**Plasmodium falciparum PF3D7_0713400 – GPCR-like receptor SR25**

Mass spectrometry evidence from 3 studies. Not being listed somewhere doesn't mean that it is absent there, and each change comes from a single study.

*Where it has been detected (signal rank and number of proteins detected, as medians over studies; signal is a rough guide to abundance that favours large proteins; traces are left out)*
- gametocytes — rank 2100 of 4300 (1 study)
- cultured cells — rank 2300 of 3800 (2 studies, 2100 to 2400)
- asexual blood stage (Plasmodium falciparum with Homo sapiens) — rank 3800 of 5900 (1 study)